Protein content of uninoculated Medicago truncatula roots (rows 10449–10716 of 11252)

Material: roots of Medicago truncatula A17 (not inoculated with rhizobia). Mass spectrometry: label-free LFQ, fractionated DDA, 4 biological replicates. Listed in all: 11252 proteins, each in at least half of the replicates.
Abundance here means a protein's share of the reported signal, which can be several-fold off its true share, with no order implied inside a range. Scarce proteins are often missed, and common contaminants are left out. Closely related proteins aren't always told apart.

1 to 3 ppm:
Id,Protein
11405588,Arginine/serine-rich coiled coil protein
11406661,NB-ARC domain disease resistance protein
11406898,Exostosin family protein
11407141,IAA-amino acid hydrolase ILR1-like protein
11407168,Bromo adjacent-like domain protein
11407199,Uncharacterized protein
11407716,DUF247 domain protein
11408596,Kinase interacting (KIP1-like) family protein
11408619,F-box SKIP31-like protein
11408905,"Polymerase/histidinol phosphatase-like protein, putative"
11410150,ATP-dependent RNA helicase DHX36-like protein
11410241,DUF7731 domain-containing protein
11410333,Long-chain-fatty-acid CoA ligase (AMP-forming)
11410374,Nitrate reductase
11410657,Polygalacturonase non-catalytic protein
11411079,Myb-like transcription factor family protein
11411106,ERD (Early-responsive to dehydration stress) family protein
11411187,"TPX2 (Targeting protein for Xklp2) family protein, putative"
11412329,Ferritin
11412418,Histone deacetylase superfamily
11412808,ERD (Early-responsive to dehydration stress) family protein
11413151,Peroxidase
11415426,PH-GRAM-GEM domain protein
11416125,NAC-like transcription factor
11416333,Light-harvesting complex I chlorophyll A/B-binding protein
11417057,"Beta-1,3-galactosyltransferase-like protein"
11417160,F-box SKIP23-like protein
11419395,"Glutathione S-transferase, amino-terminal domain protein"
11419938,Eukaryotic aspartyl protease family protein
11420096,Carbohydrate-binding module family 48 protein
11420723,"Putative PMR5 domain, PC-Esterase, protein trichome birefringence-like 32/46"
11420929,Putative mitochondrial carrier protein
11421947,Putative endosulphine
11421951,Putative PsbP family protein
11422930,Carboxylesterase
11423326,Putative transaminase
11423887,Calcium-dependent lipid-binding (CaLB domain) family protein
11425388,LRR receptor-like kinase
11425746,ADP/ATP carrier protein
11425762,Putative transcription factor Trihelix family
11426226,Putative transcription regulator mTERF family
11426365,Legume lectin beta domain protein
11426388,"Transmembrane protein, putative"
11426557,Plant/F17O14-7 protein
11427321,Glutathione S-transferase
11427354,Gamma-glutamylcyclotransferase
11427567,Uncharacterized protein
11428172,Wall associated kinase-like protein
11429368,Putative transcription factor WRKY family
11429670,LRR receptor-like kinase family protein
11429895,Protamine P1 family protein
11430158,Putative tetraspanin/Peripherin
11430196,VQ motif protein
11430341,Putative XS domain-containing protein
11430617,Nucleolar essential protein
11430848,Glycosyltransferase
11431128,"Mediator of RNA polymerase II transcription subunit-like protein, putative"
11431637,Potassium outward rectifying channel protein
11431919,Armadillo/beta-catenin-like repeat protein
11432518,Putative oligosaccharide biosynthesis protein Alg14
11433194,"(, related)"
11433630,LRR receptor-like kinase family protein
11433632,Putative transcription factor C2H2 family
11433640,L-type lectin-domain receptor kinase
11434632,Pentatricopeptide (PPR) repeat protein
11434683,Ankyrin repeat protein
11435952,Putative zeaxanthin epoxidase
11436346,Putative exoribonuclease II transcription factor C2H2 family
11436374,Pmr5/Cas1p GDSL/SGNH-like acyl-esterase family protein
11436962,"CMP/dCMP deaminase, zinc-binding"
11437072,"Copper ion-binding protein, putative"
11437374,PPR containing plant-like protein
11437638,Plastid transcriptionally active 14 protein
11438178,MLO-like protein
11438953,2OG-Fe(II) oxygenase family protein
11439076,Putative sodium/sulfate symporter
11439135,LRR receptor-like kinase
11439242,Putative Root UVB sensitive family
11440187,Gibberellin-regulated family protein
11440789,Putative non-specific protein-tyrosine kinase RLK-Pelle-RLCK-XV family
11440819,1-O-acylglucose:anthocyanin acyltransferase
11441232,"Clathrin assembly plant-like protein, putative"
11442030,Putative transcription factor MYB/SANT family
11442507,Uncharacterized protein
11443071,Late embryogenesis abundant protein
11443152,Acetyltransferase (GNAT) domain protein
11443259,Putative carboxynorspermidine synthase
11443667,DEAD-box ATP-dependent RNA helicase-like protein
11443849,Putative S-phase kinase-associated protein
11444404,Putative nitric-oxide synthase (NADPH)
11444547,Peptide/nitrate transporter plant
11444667,Multi-copper oxidase-like protein
11444833,Tornado protein
11445193,DNA polymerase epsilon catalytic subunit
11445531,Xyloglucan endotransglucosylase/hydrolase
11445859,Global transcription factor group protein
11446118,Transcription termination factor family protein
11446690,Phosphatase 2C family protein
11446887,Ubiquinol oxidase
11446941,Receptor-like kinase
25480022,Putative cadmium-transporting ATPase
25480516,Long-chain acyl-CoA synthetase
25481942,Putative ribosome biogenesis protein BRX1
25482092,LysM-domain receptor-like kinase
25482093,Hexosyltransferase
25482359,Cyclic nucleotide-gated ion channel-like protein
25484574,"Glucan endo-1,3-beta-glucosidase"
25484956,Putative tetratricopeptide-like helical domain-containing protein
25486091,Eukaryotic aspartyl protease family protein
25486483,Early flowering protein
25486504,MOB kinase activator-like 1B
25486783,LRR receptor-like kinase
25487932,Coatomer subunit beta-like protein
25488104,Putative transcription regulator mTERF family
25488366,Preprotein translocase subunit SecY
25488566,Pentatricopeptide (PPR) repeat protein
25488823,Fucosyltransferase
25488867,Cyclin-dependent kinase C-2
25488909,Eukaryotic aspartyl protease family protein
25489341,Transferring glycosyl group transferase
25489508,"Lysine-specific demethylase REF6-like protein, putative"
25489510,Haloacid dehalogenase-like hydrolase
25489831,BZIP transcription factor
25489968,Putative transcription factor WD40-like family
25490255,ATRAD3-like protein
25490562,Putative transcription factor interactor and regulator LisH family
25490657,Hexosyltransferase
25490909,Mannose-binding lectin superfamily protein
25491160,TPR domain protein
25491287,Putative ribonuclease P
25491709,RING-type E3 ubiquitin transferase
25492896,Putative transcription factor E2F-DP family
25493180,RNA polymerase II transcription factor B subunit 2
25493431,Peroxiredoxin
25493478,LRR receptor-like kinase
25493624,Putative UDP-glucuronate 4-epimerase
25493758,CO2+/MG2+ efflux protein ApaG
25493782,MYB-like transcription factor family protein
25494362,DNA polymerase III subunit gamma/tau
25495872,GDA1/CD39 nucleoside phosphatase family protein
25495904,Phosphate carrier protein
25496530,"C2H2-like zinc finger protein, putative"
25497671,Nuclear transport factor 2 (NTF2) family protein
25498179,RING-type E3 ubiquitin transferase
25498997,ICE-like protease (Caspase) p20 domain protein
25499374,LRR receptor-like kinase
25500338,Putative PUB domain-containing protein
25500610,Late embryogenesis abundant protein
25500838,"Serine/Threonine-kinase plant-like protein, putative"
25501282,"Plant/T23E23-13 protein, putative"
25501359,Glycosyltransferase
25501643,BTB/POZ domain plant protein
25502075,Anaphase-promoting complex subunit 11 RING-H2 finger protein
25502102,Plant/F1M20-13 protein
25502209,Uncharacterized protein
A0A072TI09,F-box/RNI/FBD-like domain protein
A0A072TLF4,Inositol oxygenase
A0A072TP12,Non-specific serine/threonine protein kinase
A0A072TSY7,Putative Ccc1 family protein
A0A072TT59,"Pre-mRNA-processing factor 39, putative"
A0A072TTT0,Macronuclear actin
A0A072TUD0,LMBR1 integral membrane-like protein
A0A072TYI5,"DNA-binding protein, putative"
A0A072U0A2,Zinc induced facilitator-like protein
A0A072U220,Uncharacterized protein
A0A072U4C0,HVA22-like protein
A0A072U4W6,Putative xyloglucan 6-xylosyltransferase
A0A072U585,S-acyltransferase
A0A072U5J2,Transcription factor jumonji (JmjC) domain protein
A0A072U8M9,Putative tetrapyrrole methylase
A0A072UBR9,Eukaryotic aspartyl protease family protein
A0A072UCE5,"3-phosphoinositide-dependent kinase, putative"
A0A072UCR2,Pathogenesis-related thaumatin family protein
A0A072UDN4,GPI ethanolamine phosphate transferase
A0A072UE10,Xyloglucan endotransglucosylase/hydrolase
A0A072UGV6,"Leucine-rich receptor-like kinase family protein, putative"
A0A072UHW0,Late embryogenesis abundant protein group 3 protein
A0A072UK86,Kinase 1B
A0A072UKR4,Hexosyltransferase
A0A072ULH0,Phototropic-responsive NPH3 family protein
A0A072UNC3,"Putative Zinc finger, RING/FYVE/PHD-type, isopenicillin N synthase"
A0A072UXD8,"WW domain protein, putative"
A0A072V1D8,Alpha/beta fold hydrolase
A0A072V9F0,PRA1 family protein
A0A072V9X2,Ribosomal RNA-processing protein 8
A0A072VAF6,"COP1-interacting protein, putative"
A0A072VCW7,Transmembrane amino acid transporter family protein
A0A072VD51,LRR receptor-like kinase plant
A0A072VE57,Patatin-like phospholipase domain protein
A0A072VE65,ICE-like protease (Caspase) p20 domain protein
A0A072VEZ6,Peptidylprolyl isomerase
A0A072VF98,Adenosine/AMP deaminase
A0A072VFA4,Phosphatidylglycerolphosphate synthase
A0A072VK70,Eukaryotic-type carbonic anhydrase
A0A072VLB9,PHD zinc finger protein
A0A072VLW5,EF hand calcium-binding family protein
A0A072VNT5,NAD(P)-binding rossmann-fold protein
A0A072VNZ8,Pseudouridine synthase Rlu family protein
A0A072VRN7,Protein accumulation AND replication OFs protein
A0A072VSR3,"Thioredoxin superfamily protein, putative"
A0A072VWJ3,Putative transcription factor WD40-like family
B7FKL3,U3 small nucleolar RNA-associated protein 11
G7I2P5,4-coumarate:CoA ligase-like protein
G7I7P3,Putative ribosomal protein L32p
G7I9Z6,Calcium-dependent lipid-binding (CaLB domain) family protein
G7IES4,Putative non-specific protein-tyrosine kinase RLK-Pelle-RLCK-IXb family
G7IIV2,NLI interacting factor-like phosphatase
G7IKE3,"Endo-1,3-1,4-beta-D-glucanase-like protein"
G7IV06,Ent-kaurene synthase
G7IVE1,Uncharacterized protein
G7J210,WRKY family transcription factor
G7J2L8,OSBP(Oxysterol-binding protein)-related protein 1C
G7J4R7,Phloem specific protein
G7J7U7,Calcium-binding EF-hand protein
G7J977,Phytochrome-associated protein phosphatase type 2C
G7JB73,Protein yippee-like
G7JB89,Peptidyl-prolyl cis-trans isomerase
G7JE78,Receptor-like kinase
G7JVZ5,PPR containing plant-like protein
G7KFM7,LOB domain protein
G7KGA5,WAT1-related protein
G7KI90,"CDK-activating kinase assembly factor MAT1, putative"
G7KJ34,NB-ARC domain protein
G7KMS8,Monoglyceride lipase
G7KNK8,Nucleotide-binding protein
G7KX01,Carboxypeptidase
G7L0I6,Nucleolar MIF4G domain protein
G7LAD8,Phosphoglycerate/bisphosphoglycerate mutase family protein
G7LDY8,MYB family transcription factor
G7LFP2,Fatty acid amide hydrolase-like protein
G8A016,Jasmonate zim-domain protein
G8A1R6,50S ribosomal protein L31
I3T039,5-formyltetrahydrofolate cyclo-ligase
MTR_0929s0010,"Trichome birefringence-like protein, putative"
MTR_1g030060,Uncharacterized protein
MTR_1g063070,"Transmembrane protein, putative"
MTR_1g094810,Calcium-dependent lipid-binding (CaLB domain) family protein
MTR_2g067860,"Heat shock protein 70 (HSP70)-interacting protein, putative"
MTR_2g072310,Cytochrome P450 family protein
MTR_2g095220,Phosphatidylinositol N-acetylglucosaminyltransferase
MTR_3g017390,Chromatin remodeling complex subunit
MTR_3g019010,Integrator complex subunit-like protein
MTR_3g067670,PPR containing plant-like protein
MTR_3g075090,Putative Ulp1 peptidase
MTR_3g081560,Non-specific serine/threonine protein kinase
MTR_3g083880,Transcription initiation factor TFIID subunit-like protein
MTR_3g088625,"Histone-lysine N-methyltransferase ASHH2, putative"
MTR_3g093440,"Heat shock protein 70 (HSP70)-interacting protein, putative"
MTR_3g102390,Carbohydrate esterase plant-like protein
MTR_3g104990,Mechanosensitive ion channel protein
MTR_4g035180,Serine/Threonine-kinase CCR3-like protein
MTR_4g076490,"Glucan endo-1,3-beta-glucosidase"
MTR_4g078110,Cytochrome P450 family protein
MTR_4g080050,DUF688 family protein
MTR_4g083390,B3 DNA-binding domain protein
MTR_4g094402,Pentatricopeptide (PPR) repeat protein
MTR_4g130830,DNase I superfamily protein
MTR_5g005030,DNA polymerase kappa protein
MTR_5g012770,GDP-fucose O-fucosyltransferase-like protein
MTR_6g004440,Serine/Threonine-kinase HT1-like protein
MTR_6g011770,Cullin 3B
MTR_7g072875,Transcription repressor
MTR_7g103680,HhH-GPD base excision DNA repair family protein
MTR_8g080990,Putative transcription regulator mTERF family
MTR_8g089180,Putative UDP-arabinose 4-epimerase
Q2HUC6,AT-rich interactive domain protein
SUNN,Leucine-rich repeat receptor-like kinase protein SUNN
UGT85H10,Glycosyltransferase